## ECHS1 Enoyl-CoA hydratase, mitochondrial, Bos taurus

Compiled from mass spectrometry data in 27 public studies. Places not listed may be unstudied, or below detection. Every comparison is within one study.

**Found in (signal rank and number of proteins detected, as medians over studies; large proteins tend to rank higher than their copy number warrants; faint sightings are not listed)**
• kidney	#39 of 5200 (1 study)
• liver	#19 of 720 (1 study)
• myoblasts	#120 of 4800 (1 study)
• rumen wall	#56 of 560 (1 study)
• 4-6 cell embryo	#200 of 1600 (1 study)
• 8-12 cell embryo	#210 of 1600 (1 study)
• embryo	#240 of 1700 (1 study)
• submandibular gland	#320 of 3100 (1 study)
• granulosa cells	#400 of 4100 (1 study)
• anterior pituitary	#420 of 3800 (1 study)
• rumen epithelium	#440 of 3000 (1 study)
• MDBK cells (Bos taurus with Caprine alphaherpesvirus 1)	#480 of 3100 (1 study)
• MDBK cells	#490 of 3100 (1 study)
• sperm	#380 of 1700 (3 studies, 320 to 440)
• cerebral cortex	#350 of 1200 (1 study)
• cumulus cells	#520 of 2100 (1 study)
• blastocyst	#550 of 2200 (2 studies, 340 to 750)
• testis	#800 of 4400 (1 study)
• arcuate nucleus	#800 of 4300 (1 study)
• oocytes	#330 of 700 (2 studies, 270 to 390)
• corpus luteum	#550 of 1700 (1 study)
• endometrial epithelial cells	#620 of 1700 (1 study)
• longissimus thoracis muscle	#380 of 600 (1 study)
• skeletal muscle	#530 of 940 (1 study)
• milk somatic cells	#820 of 1500 (1 study)

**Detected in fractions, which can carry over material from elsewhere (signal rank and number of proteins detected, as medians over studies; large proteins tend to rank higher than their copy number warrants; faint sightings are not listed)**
• heart, mitochondria	#72 of 3500 (1 study)
• liver, membranes	#220 of 1000 (1 study)

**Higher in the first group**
• estrous cycle day 8-12 vs day 5-7 [corpus luteum of German Fleckvieh dairy cows]: 3.8-fold (n=8)
• conventional differentiation medium vs undifferentiated myoblasts in myoblast medium [primary bovine myoblast lines derived from skeletal muscle and expanded in culture]: 2.3-fold (n=2)